**Os02g0111700, Ribosomal protein L37 in Oryza sativa**

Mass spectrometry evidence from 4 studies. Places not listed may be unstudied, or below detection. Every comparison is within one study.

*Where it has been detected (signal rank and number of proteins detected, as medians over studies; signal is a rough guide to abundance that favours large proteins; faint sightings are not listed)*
• seedling  no. 1800 of 4200 (1 study)
• seed  no. 2800 of 6000 (1 study)
• leaf  no. 3800 of 7800 (3 studies, 2000 to 4400)